# Oryza sativa Os01g0232400 (Os01g0232400 protein)

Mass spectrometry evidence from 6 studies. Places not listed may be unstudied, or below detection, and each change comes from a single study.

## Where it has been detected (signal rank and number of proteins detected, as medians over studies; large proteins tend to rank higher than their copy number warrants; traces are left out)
leaf | rank 3100 of 7700 (4 studies, 2200 to 7000)
seed | rank 3200 of 6000 (1 study)
seedling | rank 2700 of 4200 (1 study)
shoot (Oryza sativa with Rhizoctonia solani) | rank 2900 of 4300 (1 study)
shoot | rank 3000 of 4300 (1 study)

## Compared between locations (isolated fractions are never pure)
seed vs leaf [Oryza sativa]: 1.8× lower (n=3)